== CAVIN4 (Muscle-restricted coiled-coil protein) in Sus scrofa ==

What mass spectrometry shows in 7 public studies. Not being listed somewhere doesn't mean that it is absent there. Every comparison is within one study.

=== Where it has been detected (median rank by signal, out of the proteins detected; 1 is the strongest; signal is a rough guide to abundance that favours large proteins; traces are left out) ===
- longissimus dorsi muscle — #240 of 5100 (1 study)
- skeletal muscle — #270 of 780 (1 study)
- skeletal muscle — #510 of 1900 (2 studies, 290 to 720)
- fermented sausage (Sus scrofa with Lactococcus lactis) — #920 of 1900 (1 study)
- vocal fold — #870 of 1600 (1 study)

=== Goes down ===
- storage at -2 C for 25 days vs fresh [exudate from pork longissimus lumborum muscle, peptides below 10 kDa]: quantified only in fresh (n=3)
- storage at 4 C for 15 days vs fresh [exudate from pork longissimus lumborum muscle, peptides below 10 kDa]: quantified only in fresh (n=3)